ATP-binding cassette sub-family F member 2 (NCU08920), Neurospora crassa

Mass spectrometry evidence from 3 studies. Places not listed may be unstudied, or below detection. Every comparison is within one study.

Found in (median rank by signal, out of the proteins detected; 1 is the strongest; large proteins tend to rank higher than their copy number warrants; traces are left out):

- mycelium; no. 100 of 3600 (1 study)
- conidia; no. 190 of 3600 (1 study)
- cultured cells; no. 230 of 3200 (2 studies, 140 to 310)